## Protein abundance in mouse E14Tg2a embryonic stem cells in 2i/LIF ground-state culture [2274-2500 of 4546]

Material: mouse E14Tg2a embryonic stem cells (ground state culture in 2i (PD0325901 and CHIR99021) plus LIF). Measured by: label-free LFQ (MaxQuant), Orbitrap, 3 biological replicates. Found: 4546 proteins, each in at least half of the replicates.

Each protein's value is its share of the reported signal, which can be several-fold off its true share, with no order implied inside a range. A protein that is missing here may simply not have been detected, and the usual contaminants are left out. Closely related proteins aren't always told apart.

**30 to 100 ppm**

| gene name | protein |
| --- | --- |
| 1810009A15Rik | Uncharacterized protein C11orf98 homolog |
| Abcb7 | Iron-sulfur clusters transporter ABCB7, mitochondrial |
| Abcd3 | ATP-binding cassette sub-family D member 3 |
| Acat1 | Acetyl-CoA acetyltransferase, mitochondrial |
| Acsl4 | Long-chain-fatty-acid--CoA ligase 4 |
| Actbl2 | Beta-actin-like protein 2 |
| Acyp1 | Acylphosphatase-1 |
| Afg3l1 | Mitochondrial inner membrane m-AAA protease component AFG3L1 |
| Aim2 | Interferon-inducible protein AIM2 |
| Anapc1 | Anaphase-promoting complex subunit 1 |
| Anapc7 | Anaphase-promoting complex subunit 7 |
| Anxa1 | Annexin A1 |
| Arfgap2 | ADP-ribosylation factor GTPase-activating protein 2 |
| Armc8 | Armadillo repeat-containing protein 8 |
| Arvcf | Splicing regulator ARVCF |
| Asl | Argininosuccinate lyase |
| Atad1 | Outer mitochondrial transmembrane helix translocase |
| Atox1 | Copper transport protein ATOX1 |
| Atp6v0a1 | V-type proton ATPase 116 kDa subunit a 1 |
| Atxn2 | Ataxin-2 |
| Bacc1 | BPTF-associated chromatin complex component 1 |
| Bcam | Basal cell adhesion molecule |
| Bri3bp | BRI3-binding protein |
| Bub1b | Mitotic checkpoint serine/threonine-protein kinase BUB1 beta |
| Cbfb | Core-binding factor subunit beta |
| Cc2d1b | Coiled-coil and C2 domain-containing protein 1B |
| Cd81 | CD81 antigen |
| Cdc34 | Ubiquitin-conjugating enzyme E2 R1 |
| Cdc40 | Pre-mRNA-processing factor 17 |
| Cdk12 | Cyclin-dependent kinase 12 |
| Cdkn2aip | CDKN2A-interacting protein |
| Chchd6 | MICOS complex subunit Mic25 |
| Chd1l | Chromodomain-helicase-DNA-binding protein 1-like |
| Chmp2a | Charged multivesicular body protein 2a |
| Cks2 | Cyclin-dependent kinases regulatory subunit 2 |
| Clns1a | Methylosome subunit pICln |
| Cmas | N-acylneuraminate cytidylyltransferase |
| Cnot8 | CCR4-NOT transcription complex subunit 8 |
| Coil | Coilin |
| Cops8 | COP9 signalosome complex subunit 8 |
| Cox6a1 | Cytochrome c oxidase subunit 6A1, mitochondrial |
| Ctc1 | CST complex subunit CTC1 |
| Cwc27 | Spliceosome-associated protein CWC27 homolog |
| Dbr1 | Lariat debranching enzyme |
| Dcp1a | mRNA-decapping enzyme 1A |
| Ddx49 | Probable ATP-dependent RNA helicase DDX49 |
| Denr | Density-regulated protein |
| Dhx33 | ATP-dependent RNA helicase DHX33 |
| Dna2 | DNA replication ATP-dependent helicase/nuclease DNA2 |
| Dnajc21 | DnaJ homolog subfamily C member 21 |
| Dynlrb1 | Dynein light chain roadblock-type 1 |
| Ebp | 3-beta-hydroxysteroid-Delta(8),Delta(7)-isomerase |
| Echdc2 | Enoyl-CoA hydratase domain-containing protein 2, mitochondrial |
| Ehhadh | Peroxisomal bifunctional enzyme |
| Eif4e2 | Eukaryotic translation initiation factor 4E type 2 |
| Eps8 | Epidermal growth factor receptor kinase substrate 8 |
| Ero1a | ERO1-like protein alpha |
| Fads2 | Acyl-CoA 6-desaturase |
| Fam162a | Protein FAM162A |
| Fastkd2 | FAST kinase domain-containing protein 2, mitochondrial |
| Fip1l1 | Pre-mRNA 3'-end-processing factor FIP1 |
| Fis1 | Mitochondrial fission 1 protein |
| Fsaf1 | 40S small subunit processome assembly factor 1 |
| Fto | Alpha-ketoglutarate-dependent dioxygenase FTO |
| Gbf1 | Golgi-specific brefeldin A-resistance guanine nucleotide exchange factor 1 |
| Gcsh | Glycine cleavage system H protein, mitochondrial |
| Gltp | Glycolipid transfer protein |
| Gnl1 | Guanine nucleotide-binding protein-like 1 |
| Gtf2b | Transcription initiation factor IIB |
| Haus4 | HAUS augmin-like complex subunit 4 |
| Hbs1l | HBS1-like protein |
| Helb | DNA helicase B |
| Hmces | Abasic site processing protein HMCES |
| Htt | Huntingtin |
| Imp3 | U3 small nucleolar ribonucleoprotein protein IMP3 |
| Isy1 | Pre-mRNA-splicing factor ISY1 homolog |
| Iws1 | Protein IWS1 homolog |
| Kcmf1 | E3 ubiquitin-protein ligase KCMF1 |
| Kdelr2/Kdelr1 | ER lumen protein-retaining receptor 2 |
| Kdm2b | Lysine-specific demethylase 2B |
| Kif20b | Kinesin-like protein KIF20B |
| Knop1 | Lysine-rich nucleolar protein 1 |
| Kras | GTPase KRas |
| Lancl1 | Glutathione S-transferase LANCL1 |
| Lcmt2 | tRNA wybutosine-synthesizing protein 4 |
| Llgl1 | Lethal(2) giant larvae protein homolog 1 |
| Lnpep | Leucyl-cystinyl aminopeptidase |
| Lsm14a | Protein LSM14 homolog A |
| Ltv1 | Protein LTV1 homolog |
| Ly75 | Lymphocyte antigen 75 |
| Man2a1 | Alpha-mannosidase 2 |
| Marcks | Myristoylated alanine-rich C-kinase substrate |
| Mark2 | Serine/threonine-protein kinase MARK2 |
| Maz | Maz protein |
| Mmut | Methylmalonyl-CoA mutase, mitochondrial |
| Mphosph8 | M-phase phosphoprotein 8 |
| Mpi | Mannose-6-phosphate isomerase |
| Mrfap1 | MORF4 family-associated protein 1 |
| Mrpl11 | Large ribosomal subunit protein uL11m |
| Mrpl13 | Large ribosomal subunit protein uL13m |
| Mrpl4 | Large ribosomal subunit protein uL4m |
| Mrpl9 | Large ribosomal subunit protein bL9m |
| Mrps2 | Small ribosomal subunit protein uS2m |
| Mrps34 | Small ribosomal subunit protein mS34 |
| Mrps7 | Small ribosomal subunit protein uS7m |
| Mtmr9 | Myotubularin-related protein 9 |
| Mtr | Methionine synthase |
| Myo5a | Unconventional myosin-Va |
| Myo9b | Unconventional myosin-IXb |
| Ndc1 | Nucleoporin NDC1 |
| Ndufa11 | NADH dehydrogenase [ubiquinone] 1 alpha subcomplex subunit 11 |
| Ndufab1 | Acyl carrier protein, mitochondrial |
| Ndufb8 | NADH dehydrogenase [ubiquinone] 1 beta subcomplex subunit 8, mitochondrial |
| Nedd4l | E3 ubiquitin-protein ligase NEDD4-like |
| Nedd8 | Ubiquitin-like protein NEDD8 |
| Nelfa | Negative elongation factor A |
| Nelfcd | Negative elongation factor D |
| Niban1 | Protein Niban 1 |
| Nme4 | Nucleoside diphosphate kinase, mitochondrial |
| Nosip | Nitric oxide synthase-interacting protein |
| Nt5c2 | Cytosolic purine 5'-nucleotidase |
| Nubp2 | Cytosolic Fe-S cluster assembly factor NUBP2 |
| Nup98 | Nuclear pore complex protein Nup98-Nup96 |
| Orc4 | Origin recognition complex subunit 4 |
| P4ha1 | Prolyl 4-hydroxylase subunit alpha-1 |
| Pawr | PRKC apoptosis WT1 regulator protein |
| Pbk | Lymphokine-activated killer T-cell-originated protein kinase |
| Pcyox1 | Prenylcysteine oxidase 1 |
| Pcyt2 | Ethanolamine-phosphate cytidylyltransferase |
| Pex5 | Peroxisomal targeting signal 1 receptor |
| Pfdn4 | Prefoldin subunit 4 |
| Pfkm | ATP-dependent 6-phosphofructokinase, muscle type |
| Pgrmc1 | Membrane-associated progesterone receptor component 1 |
| Phf3 | PHD finger protein 3 |
| Pip4k2c | Phosphatidylinositol 5-phosphate 4-kinase type-2 gamma |
| Plcg1 | 1-phosphatidylinositol 4,5-bisphosphate phosphodiesterase gamma-1 |
| Plp2 | Proteolipid protein 2 |
| Polr1g | DNA-directed RNA polymerase I subunit RPA34 |
| Polr2g | DNA-directed RNA polymerase II subunit RPB7 |
| Polr3b | DNA-directed RNA polymerase III subunit RPC2 |
| Ppfia1 | Liprin-alpha 1 |
| Ppil2 | RING-type E3 ubiquitin-protein ligase PPIL2 |
| Ppp1r10 | Serine/threonine-protein phosphatase 1 regulatory subunit 10 |
| Ppp4r1 | Serine/threonine-protein phosphatase 4 regulatory subunit 1 |
| Pqbp1 | Polyglutamine-binding protein 1 |
| Prim2 | DNA primase large subunit |
| Prkaa1 | 5'-AMP-activated protein kinase catalytic subunit alpha-1 |
| Prp4k | Serine/threonine-protein kinase PRP4 homolog |
| Prrc1 | Protein PRRC1 |
| Ptgfrn | Prostaglandin F2 receptor negative regulator |
| Pum2 | Pumilio homolog 2 |
| Qtrt2 | Queuine tRNA-ribosyltransferase accessory subunit 2 |
| Rab4a | Ras-related protein Rab-4A |
| Rad23a | UV excision repair protein RAD23 homolog A |
| Rbbp6 | E3 ubiquitin-protein ligase RBBP6 |
| Rnf40 | E3 ubiquitin-protein ligase BRE1B |
| Rnpep | Aminopeptidase B |
| Rpp40 | Ribonuclease P protein subunit p40 |
| Rprd1b | Regulation of nuclear pre-mRNA domain-containing protein 1B |
| Rps19bp1 | Active regulator of SIRT1 |
| Rsu1 | Ras suppressor protein 1 |
| Rybp | RING1 and YY1-binding protein |
| Sacm1l | Phosphatidylinositol-3-phosphatase SAC1 |
| Sap30bp | SAP30-binding protein |
| Sars2 | Serine--tRNA ligase, mitochondrial |
| Sdhd | Succinate dehydrogenase [ubiquinone] cytochrome b small subunit, mitochondrial |
| Sephs1 | Selenide, water dikinase 1 |
| Serf2 | Small EDRK-rich factor 2 |
| Sfxn1 | Sideroflexin-1 |
| Sh3bgrl3 | SH3 domain-binding glutamic acid-rich-like protein 3 |
| Sinhcaf | SIN3-HDAC complex-associated factor |
| Skic2 | Superkiller complex protein 2 |
| Slc25a15 | Mitochondrial ornithine transporter 1 |
| Slc29a1 | Equilibrative nucleoside transporter 1 |
| Speg | Striated muscle-specific serine/threonine-protein kinase |
| Spg7 | Mitochondrial inner membrane m-AAA protease component paraplegin |
| Spin1 | Spindlin-1 |
| Spryd4 | SPRY domain-containing protein 4 |
| Sra1 | Steroid receptor RNA activator 1 |
| Srbd1 | S1 RNA-binding domain-containing protein 1 |
| Srek1 | Splicing regulatory glutamine/lysine-rich protein 1 |
| Srp14 | Signal recognition particle 14 kDa protein |
| Srp9 | Signal recognition particle 9 kDa protein |
| Strbp | Spermatid perinuclear RNA-binding protein |
| Stt3b | Dolichyl-diphosphooligosaccharide--protein glycosyltransferase subunit STT3B |
| Tacc3 | Transforming acidic coiled-coil-containing protein 3 |
| Tbc1d13 | TBC1 domain family member 13 |
| Tbl1x | F-box-like/WD repeat-containing protein TBL1X |
| Tcea3 | Transcription elongation factor A protein 3 |
| Thoc3 | THO complex subunit 3 |
| Tiprl | TIP41-like protein |
| Tle4/Tle1 | Transducin-like enhancer protein 4 |
| Tmem11 | Transmembrane protein 11, mitochondrial |
| Tmod3 | Tropomodulin-3 |
| Tomm20 | Mitochondrial import receptor subunit TOM20 homolog |
| Top2b | DNA topoisomerase 2-beta |
| Tpp1 | Tripeptidyl-peptidase 1 |
| Trappc11 | Trafficking protein particle complex subunit 11 |
| Trappc3 | Trafficking protein particle complex subunit 3 |
| Trmt10c | tRNA methyltransferase 10 homolog C |
| Tst | Thiosulfate sulfurtransferase |
| Ttc1 | Tetratricopeptide repeat protein 1 |
| Ttf2 | Transcription termination factor 2 |
| Uba52/Ubc/Ubb | Ubiquitin-ribosomal protein eL40 fusion protein |
| Ube2s | Ubiquitin-conjugating enzyme E2 S |
| Ubl7 | Ubiquitin-like protein 7 |
| Ubqln2 | Ubiquilin-2 |
| Ugp2 | UTP--glucose-1-phosphate uridylyltransferase |
| Unc119b | Protein unc-119 homolog B |
| Unc45a | Protein unc-45 homolog A |
| Urod | Uroporphyrinogen decarboxylase |
| Usp19 | Ubiquitin carboxyl-terminal hydrolase 19 |
| Vps26b | Vacuolar protein sorting-associated protein 26B |
| Vti1b | Vesicle transport through interaction with t-SNAREs homolog 1B |
| Wtap | Pre-mRNA-splicing regulator WTAP |
| Wwp2 | NEDD4-like E3 ubiquitin-protein ligase WWP2 |
| Yif1b | Protein YIF1B |
| Ythdc1 | YTH domain-containing protein 1 |
| Ythdf1 | YTH domain-containing family protein 1 |
| Zc3h14 | Zinc finger CCCH domain-containing protein 14 |
| Zc3h7b | Zinc finger CCCH type containing 7B |
| Zfpl1 | Zinc finger protein-like 1 |
| Zmpste24 | CAAX prenyl protease 1 homolog |
| Zmym2 | Zinc finger MYM-type protein 2 |
| Zmym4 | Zinc finger MYM-type protein 4 |
| Znf106 | Zinc finger protein 106 |
| Znf428 | Zinc finger protein 428 |